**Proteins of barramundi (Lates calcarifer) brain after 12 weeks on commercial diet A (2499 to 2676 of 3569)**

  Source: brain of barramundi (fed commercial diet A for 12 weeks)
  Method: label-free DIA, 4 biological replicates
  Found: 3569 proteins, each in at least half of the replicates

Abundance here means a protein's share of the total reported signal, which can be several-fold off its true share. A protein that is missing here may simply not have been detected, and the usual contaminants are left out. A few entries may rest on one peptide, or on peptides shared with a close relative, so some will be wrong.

| rank | id | accession | protein | amount (ppm) |
| --- | --- | --- | --- | --- |
| 2499 | USP46 | A0A4W6EBZ0 | Ubiquitin carboxyl-terminal hydrolase 46 (EC 3.4.19.12) (Deubiquitinating enzyme 46) (Ubiquitin thioesterase 46) (Ubiquitin-specific-processing protease 46) | 13 |
| 2500 | A0A4W6EZF4 | A0A4W6EZF4 | Mono-ADP ribosylhydrolase 1 | 13 |
| 2501 | s100a10a | A0A4W6FDQ8 | Protein S100 (S100 calcium-binding protein) | 13 |
| 2502 | ANO1 | A0A4W6D0W9 | Anoctamin | 13 |
| 2503 | WDR44 | A0A4W6CEW8 | WD repeat-containing protein 44 | 13 |
| 2504 | tigarb | A0A4W6C8P2 | fructose-2,6-bisphosphate 2-phosphatase (EC 3.1.3.46) | 13 |
| 2505 | c6.2 | A0A4W6E4X1 | Complement component 6 (Complement component C6 isoform X1) | 13 |
| 2506 | PRKCSH | A0A4W6C1F6 | Glucosidase 2 subunit beta | 13 |
| 2507 | A0A4W6E0F4 | A0A4W6E0F4 | Microtubule-associated protein 1Sb | 13 |
| 2508 | TIPRL | A0A4W6DU27 | TIP41-like protein | 13 |
| 2509 | SLC25A1 | A0A4W6CGH8 | Solute carrier family 25 member 1 (Tricarboxylate transport protein B, mitochondrial) | 13 |
| 2510 | EZR | A0A4W6F350 | Ezrin b | 13 |
| 2511 | RALGPS2 | A0A4W6CZ83 | Ral GEF with PH domain and SH3 binding motif 2 | 13 |
| 2512 | RABIF | A0A4W6FYK5 | Guanine nucleotide exchange factor MSS4 (RAB interacting factor) | 13 |
| 2513 | XPO7 | A0A4W6FP96 | Exportin 7 | 13 |
| 2514 | LANCL3 | A0A4W6FE26 | LanC like family member 3 (LanC-like protein 3) | 13 |
| 2515 | GRWD1 | A0A4W6D3P5 | Glutamate-rich WD repeat-containing protein 1 | 13 |
| 2516 | NUBP1 | A0A4W6C276 | Cytosolic Fe-S cluster assembly factor nubp1 (Nucleotide binding protein 1 (MinD homolog, E. coli)) | 13 |
| 2517 | LOC108873726 | A0A4W6FD88 | non-specific serine/threonine protein kinase (EC 2.7.11.1) | 13 |
| 2518 | ADPRS | A0A4W6FAY6 | ADP-ribosylhydrolase ARH3 | 13 |
| 2519 | CASTOR1 | A0A4W6EF33 | Cytosolic arginine sensor for mTORC1 subunit 1 (GATS-like protein 3) | 13 |
| 2520 | A0A4W6FTC7 | A0A4W6FTC7 | Septin | 13 |
| 2521 | RAB8A | A0A4W6G4J2 | RAB8A, member RAS oncogene family (Ras-related protein Rab-8A) | 13 |
| 2522 | A0A4W6EFQ0 | A0A4W6EFQ0 | RNA helicase (EC 3.6.4.13) (DEAD box protein 6) | 13 |
| 2523 | sptbn4a | A0A4W6DZ08 | Spectrin beta chain, non-erythrocytic 4 | 13 |
| 2524 | PTGES2 | A0A4W6CQ50 | Prostaglandin E synthase 2 (EC 5.3.99.3) (Microsomal prostaglandin E synthase 2) | 13 |
| 2525 | PTCD1 | A0A4W6CSB7 | Pentatricopeptide repeat domain 1 | 13 |
| 2526 | CASTOR2 | A0A4W6CV08 | Cytosolic arginine sensor for mTORC1 subunit 2 | 13 |
| 2527 | tsg101a | A0A4W6EHM1 | Tumor susceptibility 101a | 13 |
| 2528 | ITGB5 | A0A4W6EYB0 | Integrin beta | 13 |
| 2529 | crp1 | A0A4W6G1V9 | Pentraxin family member | 13 |
| 2530 | BCL2L13 | A0A4W6C0I6 | BCL2 like 13 (Bcl-2-like protein 13) | 13 |
| 2531 | WDFY3 | A0A4W6EF19 | WD repeat and FYVE domain containing 3 | 13 |
| 2532 | GRB2 | A0A4W6BP39 | Growth factor receptor-bound protein 2b | 13 |
| 2533 | PHAF1 | A0A4W6DF08 | Phagosome assembly factor 1 (UPF0183 protein C16orf70 homolog isoform X1) | 13 |
| 2534 | COX3 | A0A0G2UPA1 | Cytochrome c oxidase subunit 3 | 13 |
| 2535 | CSDE1 | A0A4W6CFA7 | Cold shock domain containing E1, RNA-binding (Cold shock domain-containing protein E1 isoform X4) | 13 |
| 2536 | KARS1 | A0A4W6G1F1 | Lysine--tRNA ligase (EC 6.1.1.6) (Lysyl-tRNA synthetase) | 12 |
| 2537 | HOMER3 | A0A4W6F7E3 | Homer protein homolog 3 isoform X1 (Homer scaffold protein 3) | 12 |
| 2538 | A0A4W6DU93 | A0A4W6DU93 | Laminin G domain-containing protein | 12 |
| 2539 | rgs12b | A0A4W6EZY5 | Regulator of G protein signaling 12b (Regulator of G-protein signaling 12b isoform X2) | 12 |
| 2540 | PCDH1 | A0A4W6EGF5 | Protocadherin 1 | 12 |
| 2541 | UBXN7 | A0A4W6DRI8 | UBX domain-containing protein 7 | 12 |
| 2542 | YBX1 | A0A4W6G6E8 | Y box binding protein 1 (Y-box-binding protein 1 isoform X1) | 12 |
| 2543 | prss59 | A0A4W6C476 | Serine protease 16 (Thymus-specific serine protease) | 12 |
| 2544 | MGST1 | A0A4W6D1J5 | Microsomal glutathione S-transferase 1 (EC 2.5.1.18) | 12 |
| 2545 | A0A4W6FJZ9 | A0A4W6FJZ9 | Contactin 1 | 12 |
| 2546 | LOC108890247 | A0A4W6BIW2 | C1q domain-containing protein | 12 |
| 2547 | LOC108896746 | A0A4W6D2V2 | Uncharacterized protein LOC108896746 isoform X1 | 12 |
| 2548 | HOOK3 | A0A4W6DGC4 | Hook microtubule tethering protein 3 | 12 |
| 2549 | RETSAT | A0A4W6FJX5 | All-trans-retinol 13,14-reductase (EC 1.3.99.23) | 12 |
| 2550 | rgs20 | A0A4W6F229 | Regulator of G-protein signaling 20 isoform X3 | 12 |
| 2551 | ACY1 | A0A4W6DLR0 | N-acyl-aliphatic-L-amino acid amidohydrolase (EC 3.5.1.14) (N-acyl-L-amino-acid amidohydrolase) | 12 |
| 2552 | PRKAA1 | A0A4W6BQH4 | 5'-AMP-activated protein kinase catalytic subunit alpha-1 | 12 |
| 2553 | ANP32E | A0A4W6DNE7 | Acidic leucine-rich nuclear phosphoprotein 32 family member | 12 |
| 2554 | A0A4W6CRJ0 | A0A4W6CRJ0 | Rap-GAP domain-containing protein | 12 |
| 2555 | SULT4A1 | A0A4W6ERM4 | Sulfotransferase (EC 2.8.2.-) | 12 |
| 2556 | KBTBD11 | A0A4W6E6L7 | Kelch repeat and BTB domain containing 11 (Kelch repeat and BTB domain-containing protein 11) | 12 |
| 2557 | hnrnph1 | A0A4W6D1V3 | Heterogeneous nuclear ribonucleoprotein H isoform X1 (Heterogeneous nuclear ribonucleoprotein H1) | 12 |
| 2558 | TRHDE | A0A4W6FF18 | Aminopeptidase (EC 3.4.11.-) | 12 |
| 2559 | A0A4W6C939 | A0A4W6C939 | Oxysterol-binding protein | 12 |
| 2560 | NDUFA8 | A0A4W6C072 | NADH dehydrogenase [ubiquinone] 1 alpha subcomplex subunit 8 | 12 |
| 2561 | DIP2B | A0A4W6EHV1 | Disco interacting protein 2 homolog B | 12 |
| 2562 | A0A4W6C3U1 | A0A4W6C3U1 | Neurexin 3b | 12 |
| 2563 | A0A4W6CC17 | A0A4W6CC17 | V-type proton ATPase subunit a | 12 |
| 2564 | CRHBP | A0A4W6C526 | Corticotropin-releasing factor-binding protein (CRF-BP) (CRF-binding protein) (Corticotropin-releasing hormone-binding protein) | 12 |
| 2565 | f9b | A0A4W6F1C0 | Coagulation factor IX (EC 3.4.21.22) (Christmas factor) | 12 |
| 2566 | PCDH10 | A0A4W6EHA0 | Protocadherin 10a (Protocadherin-10a isoform X2) | 12 |
| 2567 | CDC37 | A0A4W6BIR4 | Hsp90 co-chaperone Cdc37 (Hsp90 chaperone protein kinase-targeting subunit) | 12 |
| 2568 | RIMOC1 | A0A4W6CIT1 | Rab7a interacting mon1-ccz1 complex subunit 1 | 12 |
| 2569 | NOVA1 | A0A4W6DVP9 | NOVA alternative splicing regulator 1 | 12 |
| 2570 | MARK1 | A0A4W6DW20 | non-specific serine/threonine protein kinase (EC 2.7.11.1) | 12 |
| 2571 | ctnna1 | A0A4W6CUN8 | Catenin alpha-1 | 12 |
| 2572 | A0A4W6EK82 | A0A4W6EK82 | Dehydrogenase/reductase (SDR family) member 12 | 12 |
| 2573 | SEC24A | A0A4W6DT25 | SEC24 homolog A, COPII coat complex component | 12 |
| 2574 | FAM114A1 | A0A4W6BM63 | Family with sequence similarity 114 member A1 | 12 |
| 2575 | arhgap35b | A0A4W6FL81 | Rho GTPase-activating protein 35 | 12 |
| 2576 | NAV1 | A0A4W6CCJ7 | Neuron navigator 1 | 12 |
| 2577 | ELAVL2 | A0A4W6DTN5 | ELAV-like protein | 12 |
| 2578 | GUCY1B1 | A0A4W6BW17 | Guanylate cyclase soluble subunit beta-1 (EC 4.6.1.2) (Guanylate cyclase soluble subunit beta-3) (Soluble guanylate cyclase small subunit) | 12 |
| 2579 | pcbp3 | A0A4W6CY60 | Poly(rC) binding protein 3 | 12 |
| 2580 | MAPK8IP3 | A0A4W6BLB1 | Mitogen-activated protein kinase 8 interacting protein 3 | 12 |
| 2581 | tars3 | A0A4W6G627 | threonine--tRNA ligase (EC 6.1.1.3) (Threonyl-tRNA synthetase) | 12 |
| 2582 | LRSAM1 | A0A4W6DGA2 | E3 ubiquitin-protein ligase LRSAM1 isoform X1 (Leucine rich repeat and sterile alpha motif containing 1) | 12 |
| 2583 | A0A4W6C486 | A0A4W6C486 | guanylate cyclase (EC 4.6.1.2) | 12 |
| 2584 | NDUFS4 | A0A4W6BKP3 | NADH dehydrogenase [ubiquinone] iron-sulfur protein 4, mitochondrial | 12 |
| 2585 | MARS1 | A0A4W6EBN9 | Methionine--tRNA ligase, cytoplasmic (EC 6.1.1.10) (Methionyl-tRNA synthetase) | 12 |
| 2586 | SERBP1 | A0A4W6D4P8 | SERPINE1 mRNA binding protein 1a | 12 |
| 2587 | A0A4W6C384 | A0A4W6C384 | Rhodanese domain-containing protein | 12 |
| 2588 | CISD2 | A0A4W6BY28 | CDGSH iron-sulfur domain-containing protein 2 | 12 |
| 2589 | DENND4B | A0A4W6DCQ2 | DENN domain containing 4B | 12 |
| 2590 | PEF1 | A0A4W6D2B3 | Peflin (PEF protein with a long N-terminal hydrophobic domain) (Penta-EF hand domain-containing protein 1) | 12 |
| 2591 | EXOC4 | A0A4W6BVI6 | Exocyst complex component Sec8 | 12 |
| 2592 | AIMP1 | A0A4W6C9Q3 | Aminoacyl tRNA synthase complex-interacting multifunctional protein 1a (Aminoacyl tRNA synthetase complex interacting multifunctional protein 1a) | 12 |
| 2593 | A0A4W6BR42 | A0A4W6BR42 | Capping protein regulator and myosin 1 linker 2 | 12 |
| 2594 | RBM12 | A0A4W6CCS7 | Copine-1 isoform X1 (RNA binding motif protein 12) | 12 |
| 2595 | ROCK1 | A0A4W6BZL1 | Rho-associated protein kinase 1 | 12 |
| 2596 | EIF5AL1 | A0A4W6CUC5 | Eukaryotic translation initiation factor 5A (eIF-5A) | 12 |
| 2597 | ALDH18A1 | A0A4W6C3B2 | Delta-1-pyrroline-5-carboxylate synthase | 12 |
| 2598 | GNS | A0A4W6D8P6 | N-acetylglucosamine-6-sulfatase (EC 3.1.6.14) (Glucosamine-6-sulfatase) | 12 |
| 2599 | RBSN | A0A4W6D7Q0 | Rabenosyn, RAB effector (Rabenosyn-5 isoform X1) | 11 |
| 2600 | asic2 | A0A4W6CMJ7 | Acid-sensing (proton-gated) ion channel 2 (Acid-sensing ion channel 2 isoform X1) | 11 |
| 2601 | FIBCD1 | A0A4W6BQ93 | Fibrinogen C domain containing 1b | 11 |
| 2602 | PCDH7 | A0A4W6EBN8 | Protocadherin 7 (Protocadherin-7b isoform X1) | 11 |
| 2603 | P3H1 | A0A4W6FK00 | procollagen-proline 3-dioxygenase (EC 1.14.11.7) | 11 |
| 2604 | LOC108880662 | A0A4W6CUY2 | Complement component 1, r subcomponent | 11 |
| 2605 | RBP7 | A0A4W6CUG8 | Retinoid-binding protein 7 (Retinol binding protein 7b, cellular) | 11 |
| 2606 | ROGDI | A0A4W6D3Z1 | Protein rogdi homolog | 11 |
| 2607 | RHOT1 | A0A4W6DV36 | Mitochondrial Rho GTPase (EC 3.6.5.-) | 11 |
| 2608 | PARP1 | A0A4W6D8R6 | Poly [ADP-ribose] polymerase | 11 |
| 2609 | NARS2 | A0A4W6CFJ2 | asparagine--tRNA ligase (EC 6.1.1.22) | 11 |
| 2610 | GMPPA | A0A4W6DHR6 | GDP-mannose pyrophosphorylase Aa | 11 |
| 2611 | PTGR3 | A0A4W6EAC0 | Prostaglandin reductase 3 | 11 |
| 2612 | LOC108877880 | A0A4W6ER71 | Rho-related GTP-binding protein RhoA-C | 11 |
| 2613 | DCTN5 | A0A4W6C5G4 | Dynactin subunit 5 | 11 |
| 2614 | btbd8 | A0A4W6D068 | BTB domain containing 8 | 11 |
| 2615 | NCK1 | A0A4W6D8N5 | Cytoplasmic protein | 11 |
| 2616 | COQ5 | A0A4W6E7U8 | 2-methoxy-6-polyprenyl-1,4-benzoquinol methylase, mitochondrial (EC 2.1.1.201) (Ubiquinone biosynthesis methyltransferase COQ5) | 11 |
| 2617 | MYOM1 | A0A4W6CKW5 | Myomesin 1 | 11 |
| 2618 | SEPHS1 | A0A4W6DQW0 | Selenide, water dikinase 1 (EC 2.7.9.3) (Selenium donor protein 1) (Selenophosphate synthase 1) | 11 |
| 2619 | ABCA1 | A0A4W6D0H2 | ATP-binding cassette, sub-family A (ABC1), member 1A | 11 |
| 2620 | A0A4W6FPQ1 | A0A4W6FPQ1 | Protein phosphatase, Mg2+/Mn2+ dependent, 1F | 11 |
| 2621 | DHRS9 | A0A4W6FLR1 | Dehydrogenase/reductase (SDR family) member 9 (Dehydrogenase/reductase SDR family member 9) | 11 |
| 2622 | LOC108887406 | A0A4W6EHK4 | SUEL-type lectin domain-containing protein | 11 |
| 2623 | CLCN4 | A0A4W6ETV2 | Chloride channel protein | 11 |
| 2624 | LOC108888464 | A0A4W6FZW2 | Protein kinase C (EC 2.7.11.13) | 11 |
| 2625 | A0A4W6G3X9 | A0A4W6G3X9 | UBX domain-containing protein 4 (UBX domain-containing protein 2) | 11 |
| 2626 | rbmx | A0A4W6EEF9 | RNA binding motif protein X-linked | 11 |
| 2627 | NAXD | A0A4W6BW52 | ATP-dependent (S)-NAD(P)H-hydrate dehydratase (EC 4.2.1.93) (ATP-dependent NAD(P)HX dehydratase) | 11 |
| 2628 | TRAPPC12 | A0A4W6C521 | Trafficking protein particle complex subunit 12 | 11 |
| 2629 | SNX4 | A0A4W6EP94 | Sorting nexin 4 | 11 |
| 2630 | SLC24A4 | A0A4W6EGD6 | Solute carrier family 24 member 4 | 11 |
| 2631 | rab18a | A0A4W6G7S0 | RAB18A, member RAS oncogene family (Ras-related protein Rab-18a) | 11 |
| 2632 | FIS1 | A0A4W6CNT6 | Mitochondrial fission 1 protein | 11 |
| 2633 | COQ3 | A0A4W6E3J5 | Ubiquinone biosynthesis O-methyltransferase, mitochondrial | 11 |
| 2634 | A0A4W6BWH3 | A0A4W6BWH3 | Laminin, alpha 4 | 11 |
| 2635 | SF3A3 | A0A4W6BZ24 | Splicing factor 3a, subunit 3 | 11 |
| 2636 | si:ch211-183d21.1 | A0A4W6G1L3 | Si:ch211-183d21.1 | 11 |
| 2637 | ATXN3L | A0A4W6FBS7 | ubiquitinyl hydrolase 1 (EC 3.4.19.12) | 11 |
| 2638 | A0A4W6F3L3 | A0A4W6F3L3 | F-box protein 7 | 11 |
| 2639 | API5 | A0A4W6FY96 | Apoptosis inhibitor 5 | 11 |
| 2640 | A0A4W6G0L7 | A0A4W6G0L7 | Formin-like 2b | 11 |
| 2641 | PRPF8 | A0A4W6DMZ9 | Pre-mRNA processing factor 8 | 11 |
| 2642 | PGM2L1 | A0A4W6DVM8 | Phosphoglucomutase 2-like 1 | 11 |
| 2643 | GNG4 | A0A4W6CJ63 | Guanine nucleotide-binding protein subunit gamma | 11 |
| 2644 | RTN4IP1 | A0A4W6FMH9 | Reticulon 4 interacting protein 1 (Reticulon-4-interacting protein 1 homolog, mitochondrial) | 11 |
| 2645 | COPS5 | A0A4W6DSY7 | COP9 signalosome complex subunit 5 (COP9 signalosome subunit 5) | 11 |
| 2646 | ERMP1 | A0A4W6CLY2 | Endoplasmic reticulum metallopeptidase 1 | 11 |
| 2647 | RANBP3 | A0A4W6EEW6 | RAN binding protein 3b (Ran-binding protein 3b isoform X2) | 11 |
| 2648 | TPP1 | A0A4W6EES5 | Tripeptidyl peptidase I | 11 |
| 2649 | NUP93 | A0A4W6DCR3 | Nuclear pore complex protein Nup93 | 11 |
| 2650 | BAIAP2 | A0A4W6G244 | BAR/IMD domain-containing adapter protein 2 (Brain-specific angiogenesis inhibitor 1-associated protein 2) | 11 |
| 2651 | PPP6R3 | A0A4W6BIR3 | Protein phosphatase 6, regulatory subunit 3 | 11 |
| 2652 | APOH | A0A4W6FSV5 | Beta-2-glycoprotein 1 (Apolipoprotein H) (Beta-2-glycoprotein I) | 11 |
| 2653 | nhsl2 | A0A4W6FL29 | NHS-like 2 (NHS-like protein 2 isoform X1) | 11 |
| 2654 | SRP19 | A0A4W6DWB7 | Signal recognition particle 19 kDa protein | 11 |
| 2655 | LOC108890490 | A0A4W6EDM6 | small monomeric GTPase (EC 3.6.5.2) | 11 |
| 2656 | dnajc5ga | A0A4W6DFC3 | DnaJ (Hsp40) homolog, subfamily C, member 5 gamma a | 11 |
| 2657 | ano10b | A0A4W6EG88 | Anoctamin | 11 |
| 2658 | MVB12B | A0A4W6DMA6 | Multivesicular body subunit 12Ba | 11 |
| 2659 | DBI | A0A4W6CXN2 | Acyl-CoA-binding protein | 10 |
| 2660 | PKN1 | A0A4W6EDM8 | protein kinase C (EC 2.7.11.13) | 10 |
| 2661 | ABLIM2 | A0A4W6DGN4 | Actin binding LIM protein family member 2 | 10 |
| 2662 | PROZ | A0A4W6FTV9 | Protein Z, vitamin K-dependent plasma glycoprotein b | 10 |
| 2663 | A0A4W6BJT2 | A0A4W6BJT2 | non-specific serine/threonine protein kinase (EC 2.7.11.1) | 10 |
| 2664 | INPP5F | A0A4W6CWQ7 | Inositol polyphosphate-5-phosphatase F | 10 |
| 2665 | SELENOT | A0A4W6E037 | Selenoprotein T | 10 |
| 2666 | CLPP | A0A4W6E0X6 | ATP-dependent Clp protease proteolytic subunit (EC 3.4.21.92) | 10 |
| 2667 | STT3B | A0A4W6DS22 | dolichyl-diphosphooligosaccharide--protein glycotransferase (EC 2.4.99.18) | 10 |
| 2668 | RAP2C | A0A4W6EWA5 | small monomeric GTPase (EC 3.6.5.2) | 10 |
| 2669 | CCNY | A0A4W6G8K8 | Cyclin Y | 10 |
| 2670 | CHORDC1 | A0A4W6FYQ1 | Cysteine and histidine-rich domain-containing protein 1 (CHORD domain-containing protein 1) | 10 |
| 2671 | SLC12A6 | A0A4W6C889 | Solute carrier family 12 member 6 | 10 |
| 2672 | A0A4W6CUC2 | A0A4W6CUC2 | Melanoma cell adhesion molecule b | 10 |
| 2673 | ETF1 | A0A4W6C3Z1 | Eukaryotic peptide chain release factor subunit 1 | 10 |
| 2674 | adssl | A0A4W6EZR3 | Adenylosuccinate synthetase (AMPSase) (AdSS) (EC 6.3.4.4) (IMP--aspartate ligase) | 10 |
| 2675 | NT5C3B | A0A4W6CV96 | 5'-nucleotidase, cytosolic IIIB | 10 |
| 2676 | TXN2 | A0A4W6EE27 | Thioredoxin 2 (Thioredoxin, mitochondrial) | 10 |